**PS 16:0_16:0**

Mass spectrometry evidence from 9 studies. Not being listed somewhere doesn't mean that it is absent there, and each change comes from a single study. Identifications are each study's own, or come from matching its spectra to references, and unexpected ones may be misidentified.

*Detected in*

* MIA PaCa-2 cells (Homo sapiens); 2 studies
* 1771 cells (Canis lupus familiaris); 1 study
* Abram cells (Canis lupus familiaris); 1 study
* Bliley cells (Canis lupus familiaris); 1 study
* CML6M cells (Canis lupus familiaris); 1 study
* CMT27 cells (Canis lupus familiaris); 1 study
* DH82 cells (Canis lupus familiaris); 1 study
* Gracie cells (Canis lupus familiaris); 1 study
* Moresco cells (Canis lupus familiaris); 1 study
* Nike cells (Canis lupus familiaris); 1 study
* OS24 cells (Canis lupus familiaris); 1 study
* PARKS cells (Canis lupus familiaris); 1 study
* SB cells (Canis lupus familiaris); 1 study
* STSA-1 cells (Canis lupus familiaris); 1 study
* Tyler1 cells (Canis lupus familiaris); 1 study
* PANC-1 cells (Homo sapiens); 1 study
* blood (Homo sapiens); 1 study
* kidney (Mus musculus); 1 study
* testis (Mus musculus); 1 study
* lung airways (Mus musculus); 1 study
* bone marrow-derived macrophages (Mus musculus); 1 study
* white adipose tissue (Myotis lucifugus); 1 study

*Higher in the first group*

* kidney of 8-10 week old male C57BL/6J mice | Fads2 knockout vs wild type | 2.6x (n=3)
* microdissected lung airways of adult male BALB/c mice | house dust mite sensitization vs saline, filtered air | 1.6x (n=8)
* human Panc1 pancreatic ductal adenocarcinoma cells | gemcitabine-resistant vs control | 2.1x (n=3)

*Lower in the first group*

* bone marrow-derived macrophages from mice | LPS plus IFNγ vs untreated | 3.2x (n=4)
* human HepG2 cells | desaturase inhibitor (24 h) vs untreated | 2x (n=3)